# Nitrite reductase (nirD), Staphylococcus aureus [A0A0H2XI54]

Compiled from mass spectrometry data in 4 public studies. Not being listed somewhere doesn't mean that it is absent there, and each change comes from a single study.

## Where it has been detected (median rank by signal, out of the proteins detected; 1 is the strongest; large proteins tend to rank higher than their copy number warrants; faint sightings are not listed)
  cultured cells | #880 of 1600 (4 studies, 590 to 1200)

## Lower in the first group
  pooled human serum (2 h) vs RPMI 1640 medium (2 h) [Staphylococcus aureus strain BPH2819 cultured cells]: 4.6-fold (n=6)
  6 µM L15 (5 h) vs DMSO [Staphylococcus aureus USA300 Lac (JE2) cells]: 23-fold (n=4)
  6 h vs 3 h of growth [cells of Staphylococcus aureus USA300 LAC grown in TSB]: 1.8-fold (n=4)
  16 h vs 3 h of growth [cells of Staphylococcus aureus USA300 LAC grown in TSB]: 3.8-fold (n=4)